# PF3D7_1468800 – Splicing factor U2AF large subunit, putative, Plasmodium falciparum

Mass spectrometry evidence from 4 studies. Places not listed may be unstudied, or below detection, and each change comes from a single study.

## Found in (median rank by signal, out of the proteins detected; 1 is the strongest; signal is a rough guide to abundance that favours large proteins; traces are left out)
- gametocytes [#1200 of 4300 (1 study)]
- cultured cells [#1100 of 3800 (2 studies, 660 to 1600)]
- asexual blood stage (Plasmodium falciparum with Homo sapiens) [#2000 of 5900 (1 study)]
- cultured cells (Plasmodium falciparum with Homo sapiens) [#1400 of 2500 (1 study)]

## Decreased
- DPL deletion vs wild type, day 12 — Plasmodium falciparum IGP2 gametocytes in cultured human red blood cells — 1.7× (n=4)